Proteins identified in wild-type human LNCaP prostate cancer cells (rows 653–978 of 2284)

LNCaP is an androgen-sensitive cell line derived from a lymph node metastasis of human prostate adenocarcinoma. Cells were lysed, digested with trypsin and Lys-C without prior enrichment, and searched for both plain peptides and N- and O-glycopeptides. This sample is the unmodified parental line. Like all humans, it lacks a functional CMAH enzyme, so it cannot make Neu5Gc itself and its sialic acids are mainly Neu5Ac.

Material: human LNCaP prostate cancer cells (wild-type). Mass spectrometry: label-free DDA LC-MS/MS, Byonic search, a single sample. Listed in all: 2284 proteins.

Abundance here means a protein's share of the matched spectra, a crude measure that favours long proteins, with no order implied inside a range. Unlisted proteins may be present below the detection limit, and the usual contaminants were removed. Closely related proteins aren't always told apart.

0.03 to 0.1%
gene	protein_name
ACOT13	Acyl-coenzyme A thioesterase 13
AGK	Acylglycerol kinase, mitochondrial
APEH	Acylamino-acid-releasing enzyme
APEX1	DNA repair nuclease/redox regulator APEX1
APOD	Apolipoprotein D
ATP6V1B2	V-type proton ATPase subunit B, brain isoform
BAG6	Large proline-rich protein BAG6
CBX3	Chromobox protein homolog 3
DARS2	Aspartate--tRNA ligase, mitochondrial
DDX18	ATP-dependent RNA helicase DDX18
DDX46	Probable ATP-dependent RNA helicase DDX46
EIF1	Eukaryotic translation initiation factor 1
EIF2A	Eukaryotic translation initiation factor 2A
EIF4B	Eukaryotic translation initiation factor 4B
ERH	Enhancer of rudimentary homolog
FAF2	FAS-associated factor 2
FAU	Ubiquitin-like FUBI-ribosomal protein eS30 fusion protein
FBL	rRNA 2'-O-methyltransferase fibrillarin
FUBP3	Far upstream element-binding protein 3
GARS1	Glycine--tRNA ligase
GGCT	Gamma-glutamylcyclotransferase
GOLM2	Protein GOLM2
GOT1	Aspartate aminotransferase, cytoplasmic
GTPBP4	GTP-binding protein 4
HINT2	Adenosine 5'-monophosphoramidase HINT2
HNRNPH3	Heterogeneous nuclear ribonucleoprotein H3
IGF2R	Cation-independent mannose-6-phosphate receptor
LARP1	La-related protein 1
LARS2	Leucine--tRNA ligase, mitochondrial
LONP2	Lon protease homolog 2, peroxisomal
MACROH2A2	Core histone macro-H2A.2
MCM3	DNA replication licensing factor MCM3
MRPL11	Large ribosomal subunit protein uL11m
MRPL22	Large ribosomal subunit protein uL22m
NAMPT	Nicotinamide phosphoribosyltransferase
NARS1	Asparagine--tRNA ligase, cytoplasmic
NDUFA7	NADH dehydrogenase [ubiquinone] 1 alpha subcomplex subunit 7
NLN	Neurolysin, mitochondrial
NSF	Vesicle-fusing ATPase
PSMC6	26S proteasome regulatory subunit 10B
PSMD12	26S proteasome non-ATPase regulatory subunit 12
PSPC1	Paraspeckle component 1
RPS18	Small ribosomal subunit protein uS13
RPS28	Small ribosomal subunit protein eS28
SEPTIN11	Septin-11
SLTM	SAFB-like transcription modulator
SMARCC2	SWI/SNF complex subunit SMARCC2
SNRNP70	U1 small nuclear ribonucleoprotein 70 kDa
SNTB2	Beta-2-syntrophin
SPTAN1	Spectrin alpha chain, non-erythrocytic 1
SRP54	Signal recognition particle subunit SRP54
SSRP1	FACT complex subunit SSRP1
STRAP	Serine-threonine kinase receptor-associated protein
TIMM50	Mitochondrial import inner membrane translocase subunit TIM50
TKFC	Triokinase/FMN cyclase
TOR1AIP1	Torsin-1A-interacting protein 1
UBXN4	UBX domain-containing protein 4
UFL1	E3 UFM1-protein ligase 1
UPF1	Regulator of nonsense transcripts 1
WIZ	Protein Wiz

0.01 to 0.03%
gene_name	protein
ABCF1	ATP-binding cassette sub-family F member 1
ACAD9	Complex I assembly factor ACAD9, mitochondrial
ACADS	Short-chain specific acyl-CoA dehydrogenase, mitochondrial
ACO1	Cytoplasmic aconitate hydratase
ACTA2	Actin, aortic smooth muscle
ACTN1	Alpha-actinin-1
ACTR3	Actin-related protein 3
ADRM1	Proteasomal ubiquitin receptor ADRM1
AGTRAP	Type-1 angiotensin II receptor-associated protein
AHSA1	Activator of 90 kDa heat shock protein ATPase homolog 1
ALDH4A1	Delta-1-pyrroline-5-carboxylate dehydrogenase, mitochondrial
ALDOC	Fructose-bisphosphate aldolase C
ANXA11	Annexin A11
ANXA7	Annexin A7
ARCN1	Coatomer subunit delta
ARF4	ADP-ribosylation factor 4
ARHGAP1	Rho GTPase-activating protein 1
ARPC4	Actin-related protein 2/3 complex subunit 4
ARPC5	Actin-related protein 2/3 complex subunit 5
ASAH1	Acid ceramidase
ASPH	Aspartyl/asparaginyl beta-hydroxylase
ATP1B1	Sodium/potassium-transporting ATPase subunit beta-1
ATP5F1D	ATP synthase F(1) complex subunit delta, mitochondrial
ATP5MF	ATP synthase F(0) complex subunit f, mitochondrial
ATP5PB	ATP synthase peripheral stalk subunit b, mitochondrial
ATP6V1A	V-type proton ATPase catalytic subunit A
ATXN2L	Ataxin-2-like protein
BCAT2	Branched-chain-amino-acid aminotransferase, mitochondrial
BDH1	D-beta-hydroxybutyrate dehydrogenase, mitochondrial
BTF3	Transcription factor BTF3
CAPZB	F-actin-capping protein subunit beta
CCDC86	Coiled-coil domain-containing protein 86
CDK1	Cyclin-dependent kinase 1
CDV3	Protein CDV3 homolog
CISD2	CDGSH iron-sulfur domain-containing protein 2
CKAP5	Cytoskeleton-associated protein 5
CLPB	Mitochondrial disaggregase
CNPY2	Protein canopy homolog 2
COMT	Catechol O-methyltransferase
COPS2	COP9 signalosome complex subunit 2
CPT1A	Carnitine O-palmitoyltransferase 1, liver isoform
CSDE1	Cold shock domain-containing protein E1
CSTF2	Cleavage stimulation factor subunit 2
CUL4B	Cullin-4B
CYB5A	Cytochrome b5
DDB1	DNA damage-binding protein 1
DDX24	ATP-dependent RNA helicase DDX24
DHODH	Dihydroorotate dehydrogenase (quinone), mitochondrial
DHRS4	Dehydrogenase/reductase SDR family member 4
DNAJB11	DnaJ homolog subfamily B member 11
EBP	3-beta-hydroxysteroid-Delta(8),Delta(7)-isomerase
ECHDC3	Enoyl-CoA hydratase domain-containing protein 3, mitochondrial
EEF1A2	Elongation factor 1-alpha 2
EEF1E1	Eukaryotic translation elongation factor 1 epsilon-1
EIF2S1	Eukaryotic translation initiation factor 2 subunit 1
EIF3E	Eukaryotic translation initiation factor 3 subunit E
EIF3F	Eukaryotic translation initiation factor 3 subunit F
EIF3H	Eukaryotic translation initiation factor 3 subunit H
ELOVL5	Very long chain fatty acid elongase 5
EMC1	ER membrane protein complex subunit 1
EMD	Emerin
EPCAM	Epithelial cell adhesion molecule
EPS15L1	Epidermal growth factor receptor substrate 15-like 1
ETF1	Eukaryotic peptide chain release factor subunit 1
EZR	Ezrin
FAHD1	Oxaloacetate tautomerase FAHD1, mitochondrial
FAM120A	Constitutive coactivator of PPAR-gamma-like protein 1
FEN1	Flap endonuclease 1
FKBP3	Peptidyl-prolyl cis-trans isomerase FKBP3
FN1	Fibronectin
FTSJ3	pre-rRNA 2'-O-ribose RNA methyltransferase FTSJ3
G6PD	Glucose-6-phosphate 1-dehydrogenase
GALNT2	Polypeptide N-acetylgalactosaminyltransferase 2
GATAD2B	Transcriptional repressor p66-beta
GHITM	Growth hormone-inducible transmembrane protein
GLOD4	Glyoxalase domain-containing protein 4
GLRX5	Glutaredoxin-related protein 5, mitochondrial
GLS	Glutaminase kidney isoform, mitochondrial
GNS	N-acetylglucosamine-6-sulfatase
GOLGA1	Golgin subfamily A member 1
GOLM1	Golgi membrane protein 1
GOSR1	Golgi SNAP receptor complex member 1
GPS1	COP9 signalosome complex subunit 1
GPX1	Glutathione peroxidase 1
GTF2I	General transcription factor II-I
HAX1	HCLS1-associated protein X-1
HINT1	Adenosine 5'-monophosphoramidase HINT1
HLA-C	HLA class I histocompatibility antigen, C alpha chain
HMGB2	High mobility group protein B2
HMGN2	Non-histone chromosomal protein HMG-17
HMGN5	High mobility group nucleosome-binding domain-containing protein 5
HNRNPA0	Heterogeneous nuclear ribonucleoprotein A0
HNRNPH2	Heterogeneous nuclear ribonucleoprotein H2
HNRNPUL1	Heterogeneous nuclear ribonucleoprotein U-like protein 1
IDH3A	Isocitrate dehydrogenase [NAD] subunit alpha, mitochondrial
IDH3B	Isocitrate dehydrogenase [NAD] subunit beta, mitochondrial
IPO5	Importin-5
IVD	Isovaleryl-CoA dehydrogenase, mitochondrial
KIAA1217	Sickle tail protein homolog
LAMP1	Lysosome-associated membrane glycoprotein 1
LAMTOR1	Ragulator complex protein LAMTOR1
LASP1	LIM and SH3 domain protein 1
LIMCH1	LIM and calponin homology domains-containing protein 1
LMAN1	Protein ERGIC-53
LPP	Lipoma-preferred partner
LRPAP1	Alpha-2-macroglobulin receptor-associated protein
LSR	Lipolysis-stimulated lipoprotein receptor
MAGED2	Melanoma-associated antigen D2
MAN2B1	Lysosomal alpha-mannosidase
MCM2	DNA replication licensing factor MCM2
MCM4	DNA replication licensing factor MCM4
MCM5	DNA replication licensing factor MCM5
MDC1	Mediator of DNA damage checkpoint protein 1
MLEC	Malectin
MRPL1	Large ribosomal subunit protein uL1m
MRPL15	Large ribosomal subunit protein uL15m
MRPL16	Large ribosomal subunit protein uL16m
MRPL2	Large ribosomal subunit protein uL2m
MRPL21	Large ribosomal subunit protein bL21m
MRPL23	Large ribosomal subunit protein uL23m
MRPL38	Large ribosomal subunit protein mL38
MRPL47	Large ribosomal subunit protein uL29m
MRPL50	Large ribosomal subunit protein mL50
MRPL9	Large ribosomal subunit protein bL9m
MRPS17	Small ribosomal subunit protein uS17m
MTA2	Metastasis-associated protein MTA2
MYH14	Myosin-14
NCLN	BOS complex subunit NCLN
NCOA5	Nuclear receptor coactivator 5
NDUFA10	NADH dehydrogenase [ubiquinone] 1 alpha subcomplex subunit 10, mitochondrial
NDUFA9	NADH dehydrogenase [ubiquinone] 1 alpha subcomplex subunit 9, mitochondrial
NDUFAF2	NADH dehydrogenase [ubiquinone] 1 alpha subcomplex assembly factor 2
NDUFAF3	NADH dehydrogenase [ubiquinone] 1 alpha subcomplex assembly factor 3
NDUFB10	NADH dehydrogenase [ubiquinone] 1 beta subcomplex subunit 10
NDUFB6	NADH dehydrogenase [ubiquinone] 1 beta subcomplex subunit 6
NDUFB8	NADH dehydrogenase [ubiquinone] 1 beta subcomplex subunit 8, mitochondrial
NDUFS7	NADH dehydrogenase [ubiquinone] iron-sulfur protein 7, mitochondrial
NIBAN2	Protein Niban 2
NIPSNAP1	Protein NipSnap homolog 1
NIPSNAP2	Protein NipSnap homolog 2
NOL6	Nucleolar protein 6
NSFL1C	NSFL1 cofactor p47
NSUN2	RNA cytosine C(5)-methyltransferase NSUN2
NUDT21	Cleavage and polyadenylation specificity factor subunit 5
NUP153	Nuclear pore complex protein Nup153
NUP155	Nuclear pore complex protein Nup155
NUP50	Nuclear pore complex protein Nup50
NUP98	Nuclear pore complex protein Nup98-Nup96
OCIAD1	OCIA domain-containing protein 1
OLA1	Obg-like ATPase 1
PCBD1	Pterin-4-alpha-carbinolamine dehydratase
PCCA	Propionyl-CoA carboxylase alpha chain, mitochondrial
PCNP	PEST proteolytic signal-containing nuclear protein
PDCD11	Protein RRP5 homolog
PDCD4	Programmed cell death protein 4
PES1	Pescadillo homolog
PGM1	Phosphoglucomutase-1
PGRMC1	Membrane-associated progesterone receptor component 1
PGRMC2	Membrane-associated progesterone receptor component 2
PICALM	Phosphatidylinositol-binding clathrin assembly protein
PLGRKT	Plasminogen receptor (KT)
PLRG1	Pleiotropic regulator 1
PNN	Pinin
PPM1G	Protein phosphatase 1G
PRCC	Proline-rich protein PRCC
PRDX4	Peroxiredoxin-4
PRMT5	Protein arginine N-methyltransferase 5
PRRC2C	Protein PRRC2C
PSMA4	Proteasome subunit alpha type-4
PSMB2	Proteasome subunit beta type-2
PSMB5	Proteasome subunit beta type-5
PSMC4	26S proteasome regulatory subunit 6B
PSMC5	26S proteasome regulatory subunit 8
PSMD14	26S proteasome non-ATPase regulatory subunit 14
PSMD4	26S proteasome non-ATPase regulatory subunit 4
PSME3	Proteasome activator complex subunit 3
PTGES2	Prostaglandin E synthase 2
PTPRF	Receptor-type tyrosine-protein phosphatase F
PYGB	Glycogen phosphorylase, brain form
RAB2A	Ras-related protein Rab-2A
RAB3D	Ras-related protein Rab-3D
RAB6B	Ras-related protein Rab-6B
RANBP1	Ran-specific GTPase-activating protein
RBBP4	Histone-binding protein RBBP4
RBM10	RNA-binding protein 10
RBM39	RNA-binding protein 39
RBM4	RNA-binding protein 4
RCN2	Reticulocalbin-2
RMDN1	Regulator of microtubule dynamics protein 1
RNPEP	Aminopeptidase B
RPA2	Replication protein A 32 kDa subunit
RPL26	Large ribosomal subunit protein uL24
RPL29	Large ribosomal subunit protein eL29
RPL31	Large ribosomal subunit protein eL31
RPL35A	Large ribosomal subunit protein eL33
RPL36	Large ribosomal subunit protein eL36
RPL39P5	Putative ribosomal protein eL39-like 5
RPL8	Large ribosomal subunit protein uL2
RPRD2	Regulation of nuclear pre-mRNA domain-containing protein 2
RPS11	Small ribosomal subunit protein uS17
RPS15A	Small ribosomal subunit protein uS8
RPS27	Small ribosomal subunit protein eS27
RRP1B	Ribosomal RNA processing protein 1 homolog B
SARG	Specifically androgen-regulated gene protein
SARNP	SAP domain-containing ribonucleoprotein
SART1	U4/U6.U5 tri-snRNP-associated protein 1
SCCPDH	Saccharopine dehydrogenase-like oxidoreductase
SDHB	Succinate dehydrogenase [ubiquinone] iron-sulfur subunit, mitochondrial
SEC24C	Protein transport protein Sec24C
SEC31A	Protein transport protein Sec31A
SEC63	Translocation protein SEC63 homolog
SELENOI	Ethanolaminephosphotransferase 1
SEPTIN2	Septin-2
SGSH	N-sulphoglucosamine sulphohydrolase
SGTA	Small glutamine-rich tetratricopeptide repeat-containing protein alpha
SHTN1	Shootin-1
SKP1	S-phase kinase-associated protein 1
SLC12A2	Solute carrier family 12 member 2
SLC25A1	Tricarboxylate transport protein, mitochondrial
SLC25A10	Mitochondrial dicarboxylate carrier
SLC25A22	Mitochondrial glutamate carrier 1
SLC38A10	Solute carrier family 38 member 10
SLIRP	SRA stem-loop-interacting RNA-binding protein, mitochondrial
SNRPA1	U2 small nuclear ribonucleoprotein A'
SNRPD1	Small nuclear ribonucleoprotein Sm D1
SNRPD2	Small nuclear ribonucleoprotein Sm D2
SNX2	Sorting nexin-2
SPTBN2	Spectrin beta chain, non-erythrocytic 2
SQSTM1	Sequestosome-1
SRM	Spermidine synthase
SRP14	Signal recognition particle 14 kDa protein
SRP72	Signal recognition particle subunit SRP72
SRPRB	Signal recognition particle receptor subunit beta
SRSF9	Serine/arginine-rich splicing factor 9
STAU1	Double-stranded RNA-binding protein Staufen homolog 1
STMN1	Stathmin
STT3A	Dolichyl-diphosphooligosaccharide--protein glycosyltransferase subunit STT3A
SUCLA2	Succinate--CoA ligase [ADP-forming] subunit beta, mitochondrial
SUPT16H	FACT complex subunit SPT16
SURF4	Surfeit locus protein 4
TARDBP	TAR DNA-binding protein 43
TARS1	Threonine--tRNA ligase 1, cytoplasmic
TARS2	Threonine--tRNA ligase, mitochondrial
TECR	Very-long-chain enoyl-CoA reductase
TFAM	Transcription factor A, mitochondrial
TIMM23B	Mitochondrial import inner membrane translocase subunit Tim23B
TIMMDC1	Complex I assembly factor TIMMDC1, mitochondrial
TMEM165	Putative divalent cation/proton antiporter TMEM165
TMEM205	Transmembrane protein 205
TMEM33	Transmembrane protein 33
TOX4	TOX high mobility group box family member 4
TPM4	Tropomyosin alpha-4 chain
TST	Thiosulfate sulfurtransferase
TXNL1	Thioredoxin-like protein 1
U2AF2	Splicing factor U2AF 65 kDa subunit
UBE2K	Ubiquitin-conjugating enzyme E2 K
UQCRFS1	Cytochrome b-c1 complex subunit Rieske, mitochondrial
VAPA	Vesicle-associated membrane protein-associated protein A
VPS35	Vacuolar protein sorting-associated protein 35
YBX3	Y-box-binding protein 3
YLPM1	YLP motif-containing protein 1
YME1L1	ATP-dependent zinc metalloprotease YME1L1
YTHDF2	YTH domain-containing family protein 2
ZC3H14	Zinc finger CCCH domain-containing protein 14
ZC3H4	Zinc finger CCCH domain-containing protein 4
ZMPSTE24	CAAX prenyl protease 1 homolog